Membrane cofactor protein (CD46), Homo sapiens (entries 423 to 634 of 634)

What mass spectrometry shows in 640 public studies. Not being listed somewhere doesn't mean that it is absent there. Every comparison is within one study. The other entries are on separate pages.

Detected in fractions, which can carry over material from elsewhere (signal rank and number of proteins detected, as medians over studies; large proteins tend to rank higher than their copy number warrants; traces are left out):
  ARPE-19 cells, early endosomes — #390 of 2600 (1 study)
  BEL-1 cells, cell surface — #370 of 2300 (1 study)
  MCF10A cells, extracellular vesicles — #310 of 1500 (2 studies)
  myeloma cell lines, cell surface — #240 of 850 (1 study)
  SH-SY5Y cells, cell surface — #390 of 2300 (1 study)
  myeloma plasma cells, cell surface — #380 of 2000 (1 study)
  MOLM-14 cells, extracellular vesicles — #460 of 2800 (1 study)
  A549 cells, late endosomes (Homo sapiens with Influenza A virus) — #730 of 7200 (1 study)
  MDA-MB-231 cells, extracellular vesicles — #390 of 1900 (2 studies, 270 to 500)
  RS4;11 cells, cell surface — #440 of 2400 (1 study)
  ARH-77 cells, cell surface — #450 of 2500 (1 study)
  pancreatic cancer cell lines, culture medium — #390 of 1800 (1 study)
  P493-6 cells, membranes — #490 of 2700 (1 study)
  SW480 cells, culture medium — #690 of 5100 (1 study)
  vascular smooth muscle cells, extracellular vesicles — #610 of 3900 (1 study)
  AMO-1 cells, cell surface — #590 of 3300 (2 studies, 250 to 930)
  RPMI 8226 cells, cell surface — #560 of 2900 (2 studies, 480 to 630)
  Caco-2 cells, extracellular vesicles — #440 of 1700 (1 study)
  RL95-2 cells, extracellular vesicles — #410 of 1400 (1 study)
  Caco-2 cells, membranes — #560 of 2600 (1 study)
  KOPN-8 cells, cell surface — #520 of 2100 (1 study)
  breast fibroblasts, extracellular vesicles — #480 of 1900 (1 study)
  blood plasma, depleted of abundant proteins — #630 of 3000 (3 studies, 280 to 910)
  EBV B lymphoblastoid cells, cell surface — #610 of 2700 (1 study)
  LoVo cells, extracellular vesicles — #530 of 2000 (1 study)
  COLO 205 cells, extracellular vesicles — #550 of 2100 (1 study)
  amniotic fluid, extracellular vesicles — #790 of 4100 (2 studies, 560 to 1000)
  Huh7 cells, cytoplasm — #950 of 5700 (1 study)
  ARPE-19 cells, late endosomes — #610 of 2400 (1 study)
  SW480 cells, extracellular vesicles — #570 of 2000 (1 study)
  HEK293T cells, lysosomes — #660 of 2600 (1 study)
  HCT116 cells, membranes — #830 of 3800 (1 study)
  PANC-1 cells, extracellular vesicles — #700 of 2500 (1 study)
  L363 cells, cell surface — #780 of 3000 (1 study)
  Jurkat cells, extracellular vesicles — #980 of 3600 (1 study)
  K562 cells, lysosomes — #1000 of 3700 (1 study)
  IMR-90 cells, soluble fraction — #1400 of 7100 (1 study)
  colorectal cancer cell lines, culture medium — #1100 of 4100 (1 study)
  metastatic melanoma tissue, extracellular vesicles — #1400 of 6000 (1 study)

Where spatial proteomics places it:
  plasma membrane (UniProt gives cytoplasmic vesicle and secretory vesicle) — Flp-In 293 cells, MRC-5 cells, HFFF2 cells, fibroblasts, U2OS cells, HCC827 cells, NCI-H322 cells, U251 cells, HEK293 cells, THP-1 cells, A549 cells

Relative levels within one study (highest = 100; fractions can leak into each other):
  large intestine cancer cell lines 100, liver cancer cell lines 82, pancreas cancer cell lines 75, stomach cancer cell lines 74, down to skin cancer cell lines 23
  hCMEC/D3 cells plasma membrane 100, hCMEC/D3 cells crude membranes 74, HBMEC/ciB cells plasma membrane 42, HBMEC/ciB cells crude membranes 39
  HCC70 cells 100, HCC1954 cells 84, SK-BR-3 cells 78, HCC1937 cells 68, down to LCC2 cells 45
  BT-20 cells 100, HCC38 cells 77, T47D cells 73, SUM149PT cells 70, down to MCF7 cells 46
  foreskin fibroblasts 100, induced pluripotent stem cells 82, embryoid bodies 43
  HT-29 cells 100, RKO cells 38, induced pluripotent stem cells 31
  SEM cells cell surface 100, REH cells cell surface 47, TOM-1 cells cell surface 47, SUP-B15 cells cell surface 39, down to RS4;11 cells cell surface 8
  SKM-1 cells 100, SIG-M5 cells 81, MM6 cells 67, ME-1 cells 66, down to THP-1 cells 20
  SK-MEL-3 cells 100, RPMI-7951 cells 70, SH-4 cells 54, A375 cells 33, down to SK-MEL-1 cells 20
  TALL-104 cells 100, CCRF-SB cells 98, HPB-ALL cells 98, COG-LL-356h cells 91, down to MOLT-3 cells 33
  SU.86.86 cells 100, KYSE-270 cells 86, TT cells 47, COR-L24 cells 39
  Caco-2 cells membranes 100, SK-BR-3 cells membranes 31, PNT2 cells membranes 26
  CAL-33 cells 100, SK-N-AS cells 41, HEK293T cells 28, Jurkat cells 22
  adipocytes 100, white adipose tissue 66, stromal vascular fraction 50
  PLC/PRF/5 cells 100, HuH-1 cells 92, Huh7 cells 88, HepG2 cells 76, down to PH5CH hepatocytes 19
  A431 cells 100, NCI-H1975 cells 58, SK-MEL-147 cells 53, BLM cells 50, down to LPS141 cells 28
  colorectal cancer cell lines culture medium 100, cancer-associated fibroblasts culture medium 80, pancreatic cancer cell lines culture medium 65, lung cancer cell lines culture medium 55
  AsPC-1 cells 100, HPAC cells 68, PANC-1 cells 64, Panc 10.05 cells 63, down to SW1990 cells 37
  HepG2 cells 100, A549 cells 74, U2OS cells 36, GAMG cells 35, down to RKO cells 6
  PLC/PRF/5 cells 100, HuH-1 cells 93, Huh7 cells 89, HepG2 cells 76, down to PH5CH-LTm cells 7
  NCI-H1975 cells culture medium 100, NCI-H1437 cells culture medium 73, NCI-H23 cells culture medium 49
  GIN31 cells 100, astrocytes 44, GIN8 cells 42
  GIN31 cells membranes 100, GIN8 cells membranes 82, astrocytes membranes 45, GIN28 cells membranes 40
  JHOC-5 cells 100, SK-OV-3 cells 99, CaOV3 cells 88, KURAMOCHI cells 86, down to A2780 cells 31
  fractions of DiFi cells: extracellular vesicles 100, heavy extracellular vesicles 72, non-vesicular fraction 22
  MDA-MB-231 cells 100, MCF10A cells 84, BT-549 cells 29

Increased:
  6 Gy irradiation (48 h) vs untreated, in PBRM1 knockout cells [human 1BR3-hTERT immortalized fibroblasts]: 1.7-fold (n=2)
  osteogenic induction for 14 days vs growth medium (day 0), mock control cells [human ASC/TERT1 adipose-derived mesenchymal stem cells carrying an empty vector]: 1.5-fold (n=3)
  colorectal cancer tumor vs adjacent normal tissue [colon tissue from colorectal cancer patients]: 1.6-fold (n=45)
  microsatellite stable colorectal cancer vs healthy colon [newly synthesized secreted proteins in culture medium of patient-derived colon organoids]: 5.9-fold (n=3)
  1% O2 vs 20% O2 for 7 days [primary human coronary artery endothelial cells cultured for 7 days]: 3.3-fold (n=5)
  conversion into adipocyte-like cells vs non-converted fibroblasts [normal human dermal fibroblasts cultured in vitro]: 2.4-fold (n=6)
  rosiglitazone vs solvent control [adipocytes differentiated in culture from stromal vascular fraction cells of human subcutaneous adipose tissue]: 2.1-fold (n=7)
  embryoid body differentiation vs undifferentiated stem cells [embryoid bodies differentiated from human HS980 embryonic stem cells vs human HS980 embryonic stem cells]: 1.3-fold (n=3)
  neoplastic parenchyma vs histologically healthy acinar parenchyma [microdissected parenchymal regions of pancreas from pancreatic ductal adenocarcinoma patients]: 5.6-fold (n=9)
  chloroquine vs untreated [human Hap1 cells]: 2.3-fold (n=2)
  chloroquine vs untreated, both DDI2 knockout [human Hap1 cells]: 2.1-fold (n=2)
  CB093 (24 h) vs DMSO [human HCT-116 colon cancer cells]: 1.6-fold (n=4)
  auxin-induced UPF1 depletion (24 h) vs DMSO [human HCT116 cells with auxin-inducible degron-tagged UPF1]: 1.6-fold (n=4)
  AOX expression in COX6B1 knockout vs COX6B1 knockout [human HEK293 cells]: 1.6-fold (n=3)
  chronic heat stress 39 °C for 1 day vs 37 °C, wild type [human HEK293T cells]: 2.6-fold (n=3)
  chronic heat stress 39 °C for 4 days vs 37 °C, wild type [human HEK293T cells]: 2.7-fold (n=3)
  chronic heat stress 39 °C for 1 day vs 37 °C, Hsp90α knockout [human HEK293T cells]: 1.8-fold (n=3)
  chronic heat stress 39 °C for 4 days vs 37 °C, Hsp90α knockout [human HEK293T cells]: 1.7-fold (n=3); this study has 2 more such comparisons
  LYSET knockout vs wild type [lysosomes purified from human HEK293T cells]: 5.5-fold (n=3)
  HCMV infection (72 h) vs mock, in wild-type cells [human HFF-1 foreskin fibroblasts]: 2.8-fold (n=4)
  serum starvation (0.01% FBS, 1 day) vs complete medium [proliferative early-passage human IMR90 lung fibroblasts]: 1.8-fold (n=3)
  replicative senescence vs proliferative, both treated with 8 uM Bortezomib for 4 h [human IMR90 lung fibroblasts]: 1.5-fold (n=4)
  induced hepatocytes vs iPSCs, both control [induced hepatocytes differentiated from human iPSCs in culture vs human induced pluripotent stem cells]: 2.1-fold (n=5)
  day 17 of differentiation vs day 0 [human induced pluripotent stem cells differentiated into keratinocytes in culture]: 3.3-fold (n=5)
  day 7 of differentiation vs day 0 iPSCs [human Ff-I01 iPSCs differentiated into hepatocyte-like cells in 2D culture]: 1.6-fold (n=3)
  day 9 of differentiation vs day 0 iPSCs [human Ff-I01 iPSCs differentiated into hepatocyte-like cells in 2D culture]: 1.9-fold (n=3)
  day 11 of differentiation vs day 0 iPSCs [human Ff-I01 iPSCs differentiated into hepatocyte-like cells in 2D culture]: 2.5-fold (n=3)
  day 13 of differentiation vs day 0 iPSCs [human Ff-I01 iPSCs differentiated into hepatocyte-like cells in 2D culture]: 6.3-fold (n=3); this study has 2 more such comparisons
  pitavastatin (24 h) vs DMSO, in BRAF-inhibitor resistant cells [human K029A melanoma cells]: 1.5-fold (n=3)
  ATP6V1E1 knockdown vs non-targeting control [lysosomes isolated by Lyso-IP from human K562 CRISPRi cells (total lysosomal extract)]: 4.7-fold (n=3)
  hepatocellular carcinoma tumor vs adjacent non-tumor tissue [liver tissue from patients with hepatocellular carcinoma]: 2.1-fold (n=124)
  hepatocellular carcinoma tumor vs matched adjacent non-tumor tissue [liver tissue of hepatocellular carcinoma patients]: 1.8-fold (n=8)
  hepatocellular carcinoma tumor vs adjacent non-tumorous liver [immune cell-depleted cell pellets (tumor, hepatocyte and stromal cells) from liver tissue of patients with hepatocellular carcinoma]: 2.2-fold (n=29)
  doxycycline-induced expanded PABPN1 (Ala16) vs vehicle [cytosolic fraction of human MB135 myoblasts with inducible PABPN1 Ala16]: 1.6-fold (n=3)
  tamoxifen-resistant (TAMR) vs parental, both serum-starved and unstimulated [human MCF7 breast cancer cells]: 2-fold (n=3)
  tamoxifen-resistant (TAMR) cells with 4-hydroxytamoxifen vs parental cells in normal medium [human MCF7 breast cancer cells]: 2.2-fold (n=3)
  palbociclib (7 days) vs DMSO, in serum-containing medium [human MDA-MB-231 breast cancer cells]: 1.9-fold (n=2)
  palbociclib (7 days) vs DMSO, serum-free medium for the last 24 h [human MDA-MB-231 breast cancer cells]: 1.6-fold (n=3)
  palbociclib (7 days) vs DMSO [serum-free culture medium of human MDA-MB-231 breast cancer cells]: 1.5-fold (n=3)
  actinomycin D (18 h) vs untreated [human MDA-MB-231 breast cancer cells]: 1.8-fold (n=5)
  JPH203 vs untreated [human MIA PaCa-2 pancreatic cancer cells]: 1.3-fold (n=3)
  EZH2 inhibitor vs DMSO [human OCI-Ly18 diffuse large B cell lymphoma cells]: 1.8-fold (n=4)
  DOT1L inhibitor plus EZH2 inhibitor vs DMSO [human OCI-Ly18 diffuse large B cell lymphoma cells]: 1.6-fold (n=4)
  EZH2 inhibitor vs DMSO [human OCI-Ly7 diffuse large B cell lymphoma cells]: 1.7-fold (n=4)
  RMC-7977 (168 h) vs DMSO [human PANC-1 pancreatic cancer cells]: 1.7-fold (n=3)
  sotorasib (3 days) vs DMSO [human pancreatic ductal adenocarcinoma cells]: 2.1-fold (n=3)
  JWJ-01-306 (3 days) vs DMSO [human pancreatic ductal adenocarcinoma cells]: 1.7-fold (n=3)
  day 59 duct-like organoids vs day 13 pancreatic progenitors [pancreatic cells differentiated in vitro from human embryonic stem cell line HUES8]: 2.2-fold (n=3)
  500 nM brequinar (7 days) vs DMSO [human PaTu-8902 pancreatic cancer cells]: 1.8-fold (n=3)
  5 uM brequinar (7 days) vs DMSO [human PaTu-8902 pancreatic cancer cells]: 1.4-fold (n=3)
  5 uM brequinar (24 h) vs DMSO [human PaTu-8988T pancreatic cancer cells]: 1.3-fold (n=3)
  late-stage vs early-stage model [bioprinted 3D vascularized placenta barrier tissue models made from primary human trophoblasts and stroma cells]: 1.6-fold (n=3)
  palbociclib 6 days vs 2 days [human RPE1 cells arrested in G1 with palbociclib]: 1.4-fold (n=3)
  DOT1L inhibitor plus EZH2 inhibitor vs DMSO [human SU-DHL-6 diffuse large B cell lymphoma cells]: 1.5-fold (n=4)
  MVA infection (12 h) vs mock-infected (12 h) [PMA-differentiated human THP-1 macrophages]: 1.3-fold (n=2)
  chloroquine vs untreated [small extracellular vesicles from human triple-negative breast cancer cells]: 1.4-fold (n=3)
  chloroquine vs untreated, both in MAP1LC3B knockout [small extracellular vesicles from human triple-negative breast cancer cells]: 1.5-fold (n=2)
  2% DMSO vs N2B27 medium without DMSO [human naive pluripotent stem cells differentiated in 2D culture toward trophectoderm]: 1.6-fold
  CPSF6 knockdown vs non-silencing control, both at 37 °C [human U-2 OS osteosarcoma cells]: 2-fold (n=4)
  CPSF6 knockdown vs non-silencing control, both at 39 °C [human U-2 OS osteosarcoma cells]: 1.8-fold (n=4)
  recipients 4 weeks after transplantation vs donors before transplantation [urine of people in living kidney transplantation]: 2.3-fold (n=23)
  recipients 1 year after transplantation vs donors before transplantation [urine of people in living kidney transplantation]: 3.3-fold (n=4)

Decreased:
  adrenocortical tumour vs normal adrenal tissue [adrenal gland tissue from children]: 5-fold (n=32)
  term vs second trimester gestation [extracellular vesicles isolated from human amniotic fluid]: 2.4-fold (n=6)
  Crohn's disease affected area vs control [ascending colon biopsies from pediatric patients]: 1.9-fold (n=32)
  100 µM paraquat (24 h) vs untreated [primary human brain microvascular endothelial cells expanded in culture]: 1.8-fold (n=3)
  DZNep vs vehicle, SARS-CoV-2 infected [primary normal human bronchial epithelial cells (NHBE) grown in culture]: 2.1-fold (n=6)
  BT-549 triple-negative breast cancer cells vs non-tumorigenic MCF-10A cells [human BT-549 breast cancer cells vs human MCF-10A breast epithelial cells]: 2.7-fold (n=9)
  development group (neonates and infants) vs children and adults [brain microvessels isolated from post-mortem human cortex]: 4.1-fold (n=10)
  doxycycline-induced EWSR1-ERG knockdown vs untreated [human CHLA-25 Ewing sarcoma cells with doxycycline-inducible EWSR1-ERG shRNA]: 1.6-fold (n=3)
  interferon gamma (600 ng/ml, 48 h) vs DMSO vehicle control [colorectal cancer patient-derived organoid cells expanded in culture]: 1.4-fold (n=3)
  FBL knockdown vs scrambled control, 96 h [cultured human cells]: 1.4-fold (n=3)
  embryoid bodies vs iPSCs [embryoid bodies differentiated from human hi12 iPSCs vs human hi12 induced pluripotent stem cells]: 1.9-fold (n=3)
  doxycycline-induced EWSR1-ERG knockdown vs untreated [human EW-3 Ewing sarcoma cells with doxycycline-inducible EWSR1-ERG shRNA]: 2.5-fold (n=3)
  TNF-α vs vehicle control [human HaCaT keratinocyte cell pellets]: 2.2-fold (n=5)
  TGFB1 (10 ng/mL, 48 h) vs untreated [human HCCLM3 hepatocellular carcinoma cells]: 1.7-fold (n=3)
  20 µM berberine vs DMSO control [human HCT116 colon cancer cells]: quantified only in control (n=3, technical repeats)
  40 µM berberine vs DMSO control [human HCT116 colon cancer cells]: quantified only in control (n=3, technical repeats)
  formalin fixation vs fresh-frozen, 120 min heat incubation [human HEK293 cells]: quantified only in fresh 120 min (n=4)
  COX6B1 knockout vs wild type [human HEK293 cells]: 1.8-fold (n=3)
  vaccinia virus infection (18 h) vs mock [human HFFF-TERT fibroblasts, cell-surface glycoprotein enrichment]: 1.4-fold (n=2)
  MERS-CoV infection (24 h) vs mock [human Huh7 hepatoma cells]: 1.3-fold (n=3)
  day 7 of neuronal induction vs undifferentiated iPSCs [human iPSC-derived cells carrying doxycycline-inducible NGN2, cultured feeder-free]: 1.8-fold (n=3)
  day 14 of neuronal induction vs undifferentiated iPSCs [human iPSC-derived cells carrying doxycycline-inducible NGN2, cultured feeder-free]: 1.9-fold (n=3)
  iPSC 201B7 vs parental dermal fibroblasts [human induced pluripotent stem cells 201B7 vs human dermal fibroblasts HDF1388 in culture]: 6.1-fold (n=3)
  day 3 of neuronal differentiation vs undifferentiated iPSCs [human KOLF2.1J iPSCs differentiated into neurons in culture]: 2.3-fold (n=5)
  day 7 of neuronal differentiation vs undifferentiated iPSCs [human KOLF2.1J iPSCs differentiated into neurons in culture]: 1.8-fold (n=5)
  day 10 of neuronal differentiation vs undifferentiated iPSCs [human KOLF2.1J iPSCs differentiated into neurons in culture]: 2.2-fold (n=5)
  day 14 of neuronal differentiation vs undifferentiated iPSCs [human KOLF2.1J iPSCs differentiated into neurons in culture]: 2.7-fold (n=5); this study has 2 more such comparisons
  erdafitinib-resistant vs parental [human JMSU1 bladder cancer cells]: 2-fold (n=3)
  pitavastatin plus GGPP vs pitavastatin alone, in BRAF-inhibitor resistant cells [human K029A melanoma cells]: 1.3-fold (n=3)
  day 34 vs day 22 of differentiation [kidney organoids differentiated from human induced pluripotent stem cells]: 2.4-fold (n=3)
  compound T (48 h) vs DMSO [human LNCaP cells]: 1.7-fold (n=3)
  lung tumor vs normal tumor-adjacent tissue [lung tissue of non-small cell lung cancer patients]: 1.6-fold (n=25)
  squamous cell carcinoma vs adenocarcinoma [early-stage non-small cell lung cancer tumours]: 1.4-fold (n=32)
  large cell neuroendocrine carcinoma vs adenocarcinoma [early-stage non-small cell lung cancer tumours]: 1.6-fold (n=10)
  palbociclib (24 h) vs DMSO [human MM.1S multiple myeloma cells]: 1.4-fold (n=2)
  YKL-06-102 (24 h) vs DMSO [human MM.1S multiple myeloma cells]: 1.4-fold (n=2)
  ONECUT2 induction with doxycycline vs uninduced [human NCI-H510 small cell lung cancer cells with doxycycline-inducible ONECUT2]: 2.1-fold (n=4)
  day 3 vs day 0 of neuronal induction, 2D culture [human ReNcell neural stem cells differentiated into neurons]: 1.6-fold (n=2)
  day 8 vs day 0 of neuronal induction, 2D culture [human ReNcell neural stem cells differentiated into neurons]: 2.3-fold (n=2)
  day 18 vs day 0 of neuronal induction, 2D culture [human ReNcell neural stem cells differentiated into neurons]: 2.6-fold (n=2)
  acidic pH 6.4 vs pH 7.4, both in hypoxia [human SW1222 colorectal cancer cells]: 1.7-fold (n=3)
  Pladienolide B (1.5 nM, 48 h) vs untreated [human SW620 colorectal adenocarcinoma cells]: 1.4-fold (n=3)
  Semliki Forest virus infection vs mock [human THP-1 cells]: 2.4-fold (n=4)
  prostratin vs untreated [human U1 promonocytic cells latently infected with HIV-1]: 1.4-fold (n=3)
  DON plus prostratin vs untreated [human U1 promonocytic cells latently infected with HIV-1]: 1.5-fold (n=3)
  DON plus prostratin vs untreated [human U937 promonocytic cells]: 1.3-fold (n=3)

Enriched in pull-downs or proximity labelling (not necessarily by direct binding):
  CD9-TurboID vs cytosolic TurboID, 60 min biotin [streptavidin pull-downs of biotinylated proteins from CD9-knockout human A549 lung epithelial cells]: quantified only in CD9 uninfected 60 min (n=3)
  CD9-TurboID vs cytosolic TurboID, 240 min biotin [streptavidin pull-downs of biotinylated proteins from CD9-knockout human A549 lung epithelial cells]: quantified only in CD9 uninfected 240 min (n=3)
  StcE E447D pull-down vs unenriched lysate [StcE E447D mucin pull-downs from human Capan-2 pancreatic cancer cell lysate vs human Capan-2 pancreatic cancer cell lysate]: 920-fold (n=3)
  biotin vs no biotin in MyrPalm-BirA* cells [streptavidin pull-downs from sucrose-gradient fractions of human cells expressing MyrPalm-BirA*]: quantified only in MyrPalm plus biotin (n=3)
  MyrPalm-BirA* with biotin vs non-targeted BirA* [streptavidin pull-downs from sucrose-gradient fractions of human cells expressing MyrPalm-BirA* vs streptavidin pull-downs from sucrose-gradient fractions of human cells expressing BirA*]: quantified only in MyrPalm plus biotin (n=2)
  Kir2.1 wild-type BioID vs transmembrane control BioID [BirA*-FLAG bait BioID streptavidin pull-downs from human Flp-In T-REx 293 cells]: quantified only in Kir2.1 WT (n=3)
  biotinylated glycoproteins vs non-biotinylated background, parental cells [cell surface of human 293T cells]: 1200-fold (n=4)
  biotinylated glycoproteins vs non-biotinylated background, TECPR2 mutant cells [cell surface of human 293T cells]: 2100-fold (n=4)
  ZFAND1 N-terminal proteoform pull-down vs eDHFR control [Virotrap particle anti-FLAG pull-downs from human HEK293T cells]: quantified only in ZFAND1 proteoform (n=3)
  FLAG-USP19 pull-down vs FLAG-MXRA8 pull-down [anti-FLAG pull-downs from human HEK293T cells]: 3.8-fold (n=4)
  PLD3-FLAG pull-down vs untagged PLD3 control [anti-FLAG pull-downs from human HEK293T cells co-expressing PLD3 and FICD]: quantified only in PLD3-FLAG bait (n=3)
  StcE E447D pull-down vs unenriched lysate [StcE E447D mucin pull-downs from human K562 leukemia cell lysate vs human K562 leukemia cell lysate]: 1300-fold (n=3)
  GFP-TSPN6 pull-down vs GFP alone [anti-GFP pull-downs from human MCF-7 cells overexpressing GFP-tagged proteins vs anti-GFP pull-downs from human MCF-7 cells overexpressing GFP]: quantified only in GFP-TSPN6 (n=4)
  TLR7 probe vs IgG control [streptavidin pull-downs of cell-surface proximity-labelled human MEL562 melanoma cells]: 23-fold (n=3)
  Ac4GalNAz-labelled pull-down vs vehicle (DMSO) pull-down [streptavidin pull-downs of newly synthesized extracellular matrix proteins from human NCI-H358 lung carcinoma cells grown in decellularized rat lung scaffolds]: 3.5-fold (n=3)
  StcE E447D pull-down vs unenriched lysate [StcE E447D mucin pull-downs from human OVCAR-3 ovarian cancer cell lysate vs human OVCAR-3 ovarian cancer cell lysate]: 770-fold (n=3)
  StcE E447D pull-down vs unenriched lysate [StcE E447D mucin pull-downs from human SK-BR-3 breast cancer cell lysate vs human SK-BR-3 breast cancer cell lysate]: 220-fold (n=3)
  basolateral biotinylated pull-down vs non-biotinylated background [NeutrAvidin pull-downs from polarized human T84 cell monolayers on transwell inserts]: 29-fold (n=4)

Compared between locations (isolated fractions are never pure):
  primary adipocytes vs stromal vascular fraction [Homo sapiens]: 1.9-fold higher (n=7)
  density fraction 7 (mitochondria-enriched EVs) vs fraction 4 (endo-lysosomal-enriched EVs) [extracellular vesicles isolated by density gradient from postmortem brain tissue of individuals with Alzheimer's disease]: 5-fold lower (n=8)
  P1 subpopulation vs unfractionated bulk sEVs [Homo sapiens cardiac progenitor cells extracellular vesicles]: 3.1-fold higher (n=4)
  P1 vs P2 subpopulation [small extracellular vesicles from human cardiac progenitor cell cultures, SEC-separated]: 5.6-fold higher (n=4)
  nucleus vs cytosol, resting cells [Homo sapiens CD4+ T cells]: 3.7-fold higher (n=3)
  isolated cerebral vessels vs bulk cortical tissue [cortical brain tissue of healthy adult humans]: 2.5-fold higher (n=4)
  non-vesicular fraction vs small EVs [conditioned medium of human DiFi colorectal cancer cells grown in a 3D hollow-fiber bioreactor]: 8.9-fold lower (n=4)
  foreskin fibroblasts vs H9 embryonic stem cells [Homo sapiens]: 1.5-fold higher (n=3)
  HBMEC/ciB vs hCMEC/D3 plasma membrane [Homo sapiens plasma membrane]: 2.3-fold lower (n=3)
  HCT116 vs HCT15 cells, both with BSA vehicle [Homo sapiens]: 2.3-fold lower (n=6)
  HepG2 cells vs PH5CH hepatocytes [Homo sapiens]: 3.3-fold higher (n=3)
  HT-29 cells vs iPSCs [Homo sapiens]: 3.2-fold higher (n=3)
  KURAMOCHI vs OVSAHO cells [Homo sapiens]: 2.4-fold higher (n=6)
  nucleus vs cytosol [human neural stem cells]: 1.8-fold higher (n=4)
  PC3 vs 22RV1 cells, both vehicle controls in full medium [Homo sapiens]: 3.4-fold lower (n=2)
  small extracellular vesicles vs cell lysate [human SW480 colorectal cancer cells]: 16-fold higher (n=3)
  large extracellular vesicles vs cell lysate [human SW480 colorectal cancer cells]: 8.4-fold higher (n=3)

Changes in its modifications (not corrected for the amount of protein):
  K375 ubiquitination (GlyGly-Lys) (P15529): SARS-CoV-2 infection (24 h) vs mock [human A549-ACE2 cells]: 4.9-fold higher (n=4)
  S391 phosphorylation (P15529): vvDD-IL2 vaccinia virus infection vs mock [human PANC-1 pancreatic carcinoma cells]: 3.5-fold higher (n=4)
  Y378 phosphotyrosine (P15529): ETC-159 (56 h) vs vehicle [orthotopic xenograft tumours of human HPAF-II pancreatic cancer cells in NSG mice]: quantified only in vehicle (n=5)